Title: Drg1 – Developmentally-regulated GTP-binding protein 1 in Mus musculus (entries 1 to 179 of 358)

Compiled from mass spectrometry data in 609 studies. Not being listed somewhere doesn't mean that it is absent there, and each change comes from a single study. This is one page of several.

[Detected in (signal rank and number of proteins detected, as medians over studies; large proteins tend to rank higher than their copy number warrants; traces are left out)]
• pancreatic epithelial cells: no. 280 of 5400 (1 study)
• blood myeloid cells: no. 420 of 6000 (1 study)
• anterior presomitic mesoderm: no. 760 of 7500 (1 study)
• somites: no. 760 of 7500 (1 study)
• lung adenocarcinoma cells: no. 660 of 5500 (1 study)
• posterior presomitic mesoderm: no. 780 of 7400 (1 study)
• neocortex: no. 660 of 5100 (1 study)
• activated B cells: no. 830 of 7800 (2 studies, 760 to 890)
• neural stem cells: no. 600 of 4000 (3 studies, 520 to 1800)
• head: no. 730 of 5800 (1 study)
• blood progenitor cells: no. 960 of 8300 (1 study)
• thymus: no. 960 of 7800 (3 studies, 450 to 1300)
• CGR8 cells: no. 860 of 6000 (1 study)
• neuroblastoma tumor: no. 1000 of 8200 (2 studies, 860 to 1200)
• mini-oocytes: no. 890 of 6000 (1 study)
• Pfa1 cells: no. 750 of 4100 (1 study)
• gastruloids: no. 840 of 5000 (1 study)
• muscle satellite cells: no. 620 of 2700 (1 study)
• KP-1 cells: no. 720 of 3600 (1 study)
• embryonic stem cells: no. 840 of 5000 (25 studies, middle half 720 to 1000)
• pluripotent stem cells: no. 1000 of 7000 (1 study)
• pancreas: no. 1000 of 7000 (3 studies, 860 to 1100)
• spermatocytes: no. 1100 of 7000 (1 study)
• IMG microglial cells: no. 1100 of 7700 (2 studies, 1100 to 1200)
• B cells: no. 1100 of 6800 (2 studies, 650 to 1500)
• KPK cells: no. 790 of 3700 (1 study)
• cytotoxic T cells: no. 1100 of 6600 (5 studies, 960 to 1200)
• retinal progenitor cells: no. 920 of 4700 (1 study)
• T-cell blasts: no. 860 of 4100 (1 study)
• Th2 cells: no. 1100 of 7200 (2 studies, 1100 to 1200)
• B16 cells: no. 1000 of 5600 (1 study)
• Hoxb8 progenitor cells: no. 930 of 4800 (1 study)
• tenocytes: no. 1100 of 6200 (1 study)
• CLU177 cells: no. 880 of 4100 (1 study)
• C2C12 cells: no. 1100 of 6100 (2 studies, 930 to 1200)
• lung fibroblasts: no. 1200 of 7100 (1 study)
• CD8+ T cells: no. 1100 of 6500 (14 studies, middle half 780 to 1300)
• LLC cells: no. 1000 of 5500 (1 study)
• B16-F10 cells: no. 1200 of 7400 (1 study)
• spermatogonia: no. 1100 of 5900 (2 studies, 870 to 1300)
• bone marrow pro/pre-B cells: no. 920 of 4200 (1 study)
• fibroblasts: no. 1200 of 6400 (2 studies, 1100 to 1200)
• Ba/F3 cells: no. 1000 of 4900 (3 studies, 840 to 1000)
• activated CD4+ T cells: no. 1000 of 4600 (2 studies, 960 to 1100)
• LM3 cells: no. 1100 of 5800 (1 study)
• skin fibroblasts: no. 1100 of 5400 (1 study)
• BMA3.1A7 cells: no. 1100 of 5500 (1 study)
• immortalized macrophages: no. 880 of 3400 (2 studies, 820 to 950)
• embryonic cerebral cortex: no. 1200 of 6200 (2 studies, 920 to 1500)
• preCFU-E bone marrow progenitors: no. 1000 of 4400 (1 study)
• spinal cord neural stem cells: no. 1100 of 5400 (1 study)
• embryo: no. 1100 of 5400 (2 studies, 560 to 1700)
• BV-2 cells: no. 1200 of 6000 (5 studies, 740 to 1300)
• small cell lung cancer cells: no. 1200 of 5700 (1 study)
• bEnd.3 cells: no. 1200 of 5300 (2 studies, 990 to 1300)
• Paneth cells (Mus musculus with Salmonella enterica): no. 1100 of 4600 (1 study)
• morula: no. 940 of 3500 (2 studies, 850 to 1000)
• MutuDC cells: no. 1300 of 6400 (1 study)
• activated splenocytes: no. 1200 of 5000 (1 study)
• embryonic fibroblasts: no. 1100 of 4700 (25 studies, middle half 1000 to 1400)
• Paneth cells: no. 1100 of 4600 (1 study)
• preMegE bone marrow progenitors: no. 1100 of 4200 (1 study)
• Neuro-2a cells: no. 1400 of 6900 (3 studies, 620 to 1700)
• cardiac outflow tract: no. 1300 of 6200 (1 study)
• intestinal organoids: no. 1200 of 5300 (2 studies)
• pancreatic cancer organoids: no. 1200 of 5100 (1 study)
• ML-1 cells: no. 1400 of 7000 (1 study)
• lens: no. 950 of 3100 (2 studies, 860 to 1000)
• Hepa 1-6 cells: no. 1300 of 6100 (2 studies, 1300 to 1400)
• cortical projection neurons: no. 650 of 1400 (1 study)
• lung tumor-derived cells: no. 740 of 1800 (1 study)
• E0771 cells: no. 1300 of 6000 (1 study)
• primary myoblasts: no. 1200 of 5000 (2 studies, 900 to 1600)
• AML12 cells: no. 1100 of 4100 (3 studies, 1100 to 1500)
• natural killer cells: no. 1200 of 4600 (2 studies, 1000 to 1400)
• lymph node T cells: no. 1500 of 7000 (1 study)
• blastocyst: no. 1200 of 4300 (4 studies, 660 to 1900)
• J774A.1 cells: no. 1400 of 5900 (1 study)
• 8-cell embryo: no. 1100 of 3900 (2 studies, 1000 to 1200)
• gastric epithelial cells: no. 1200 of 4400 (1 study)
• spleen B cells: no. 1400 of 5900 (2 studies, 1200 to 1600)
• MPC3 cells: no. 910 of 2500 (1 study)
• jejunum: no. 1500 of 6700 (2 studies)
• embryo head: no. 1600 of 7400 (1 study)
• iKras PDAC cells: no. 1300 of 5100 (1 study)
• fetal liver HSPCs: no. 1100 of 3800 (1 study)
• NCU10K cells: no. 1100 of 3600 (1 study)
• MEF cells: no. 1400 of 5100 (1 study)
• round spermatids: no. 1500 of 6100 (2 studies, 1300 to 1700)
• CD4+ T cells: no. 1600 of 6600 (8 studies, middle half 1400 to 1800)
• hepatoma cells: no. 1800 of 8600 (1 study)
• tail tendon: no. 940 of 2300 (1 study)
• T cells: no. 1500 of 6100 (3 studies, 1400 to 2400)
• peripheral nerve: no. 1100 of 2900 (1 study)
• stomach: no. 1700 of 7700 (3 studies, 1500 to 2400)
• hematopoietic progenitor cells: no. 1600 of 6600 (1 study)
• forebrain excitatory neurons: no. 1300 of 4700 (1 study)
• submandibular gland: no. 1200 of 3900 (1 study)
• bone marrow inflammatory monocytes: no. 1600 of 6700 (1 study)
• dorsal root ganglion: no. 1800 of 7900 (3 studies, 1000 to 2800)
• spinal cord macrophages: no. 1900 of 8400 (1 study)
• bone marrow-derived macrophages: no. 1600 of 6100 (9 studies, middle half 1600 to 1700)
• Pfa1 embryonic fibroblasts: no. 900 of 1900 (1 study)
• bone marrow: no. 1600 of 6200 (3 studies, 1400 to 1800)
• inhibitory forebrain neurons: no. 1300 of 3800 (1 study)
• late 2-cell embryo: no. 1500 of 5200 (2 studies, 1400 to 1600)
• pericytes: no. 1500 of 5000 (1 study)
• skin: no. 1500 of 5500 (2 studies, 1300 to 1800)
• RAW264.7 cells: no. 1500 of 4900 (5 studies, 780 to 1900)
• N9 microglia: no. 1700 of 6300 (1 study)
• NIH-3T3 cells: no. 1400 of 4600 (8 studies, middle half 1100 to 1900)
• cultured microglia: no. 1800 of 7000 (1 study)
• large intestine: no. 1800 of 7300 (1 study)
• preosteoclasts: no. 1600 of 5600 (1 study)
• diaphragm: no. 1700 of 6100 (1 study)
• mIMCD-3 cells: no. 1500 of 5100 (2 studies, 1400 to 1600)
• peritoneal macrophages: no. 1800 of 6800 (1 study)
• ileum: no. 1700 of 6100 (1 study)
• reticulocytes: no. 960 of 1900 (1 study)
• leukemia stem cells: no. 1700 of 6100 (2 studies, 1500 to 1900)
• cortical cultures: no. 1400 of 4200 (1 study)
• microglia: no. 1700 of 6000 (9 studies, middle half 1600 to 3000)
• late 1-cell embryo: no. 1600 of 5200 (2 studies, 1500 to 1800)
• spleen: no. 1800 of 6300 (12 studies, middle half 1400 to 2100)
• cortical neurons (Mus musculus with West Nile virus): no. 1600 of 4800 (1 study)
• kidney medullary cells: no. 1500 of 4200 (1 study)
• activated T cells: no. 1100 of 2300 (1 study)
• pre-B cells: no. 1300 of 3000 (2 studies, 630 to 1900)
• proximal colon: no. 1800 of 5900 (1 study)
• cortical cultures (Mus musculus with Human alphaherpesvirus 1): no. 1500 of 4100 (1 study)
• Hoxb8-derived macrophages: no. 1700 of 5100 (2 studies, 1600 to 1700)
• distal colon: no. 1800 of 6000 (1 study)
• kidney glomerulus: no. 2200 of 8800 (1 study)
• CT26 cells: no. 1100 of 2100 (1 study)
• podocytes: no. 1800 of 5500 (2 studies, 1700 to 1800)
• immortalized bone marrow-derived macrophages: no. 1600 of 4400 (5 studies, 1000 to 1900)
• naive CD4+ T cells: no. 1500 of 3800 (3 studies, 1200 to 1600)
• sublingual gland: no. 1500 of 3900 (1 study)
• osteoclasts: no. 1400 of 3400 (1 study)
• mammary tumor cells: no. 1300 of 2800 (2 studies, 1200 to 1300)
• NSC-34 cells: no. 1900 of 6300 (1 study)
• forearm bone: no. 1900 of 6400 (1 study)
• testis: no. 1900 of 5900 (7 studies, 980 to 2700)
• paw skin: no. 2000 of 6900 (2 studies, 1700 to 2300)
• back skin: no. 1500 of 3600 (1 study)
• Th17 cells: no. 1700 of 4600 (2 studies, 1000 to 2300)
• colon epithelium (Mus musculus with Citrobacter rodentium): no. 2000 of 6300 (1 study)
• Hoxb8-FL cells: no. 1300 of 2600 (1 study)
• muscle stem cells: no. 1900 of 5900 (2 studies, 970 to 2800)
• forepaw: no. 1500 of 3500 (1 study)
• naive CD8+ T cells: no. 1700 of 4700 (2 studies, 1200 to 2200)
• marginal zone B cells: no. 1700 of 4900 (1 study)
• splenic marginal zone B cells: no. 1700 of 4900 (1 study)
• AML cells: no. 1900 of 5600 (1 study)
• tendon: no. 1500 of 3600 (1 study)
• macrophages: no. 1900 of 5500 (2 studies, 1700 to 2100)
• neural progenitor cells: no. 1200 of 2400 (3 studies, 530 to 1500)
• peritoneal exudate cells: no. 1800 of 4700 (1 study)
• cultured hippocampal neurons: no. 1700 of 4400 (1 study)
• dentate gyrus: no. 1800 of 4700 (1 study)
• quadriceps muscle: no. 1700 of 4200 (2 studies, 1400 to 2000)
• full-grown oocytes: no. 1600 of 3800 (2 studies, 1500 to 1700)
• liver: no. 1800 of 5100 (75 studies, middle half 1500 to 2100)
• small intestine: no. 2000 of 6000 (2 studies, 1400 to 2700)
• abscess interface (Mus musculus with Staphylococcus aureus): no. 1200 of 2200 (1 study)
• lymph node fibroblastic reticular cells: no. 1400 of 2800 (1 study)
• glomeruli: no. 2600 of 9700 (1 study)
• C2C12 myoblasts: no. 1100 of 1700 (1 study)
• peritoneal mast cells: no. 1800 of 4700 (1 study)
• muscle-tendon junction: no. 1500 of 3400 (1 study)
• RAW264.7 cells (Mus musculus with Streptococcus suis): no. 1400 of 2800 (1 study)
• hippocampal neurons: no. 2300 of 7300 (2 studies, 2100 to 2400)
• lacrimal gland: no. 1000 of 1500 (1 study)
• lineage-negative bone marrow cells: no. 1700 of 4000 (1 study)
• cortical astrocytes: no. 2100 of 6500 (1 study)
• Y1 cells: no. 1600 of 3400 (1 study)
• 3T3-L1 adipocytes: no. 1500 of 3000 (1 study)
• granulosa cells: no. 1500 of 3200 (1 study)
• neural retina: no. 2100 of 6200 (2 studies, 2000 to 2300)